## FEN1 – Flap endonuclease 1, Trypanosoma brucei

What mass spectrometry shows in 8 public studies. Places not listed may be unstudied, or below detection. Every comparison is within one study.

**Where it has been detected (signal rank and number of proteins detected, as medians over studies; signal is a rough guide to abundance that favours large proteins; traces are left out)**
- cultured cells | rank 1500 of 3600 (6 studies, 990 to 2000)
- bloodstream form | rank 1700 of 3900 (1 study)
- bloodstream-form parasites (Trypanosoma brucei brucei with Mus musculus) | rank 2300 of 5300 (1 study)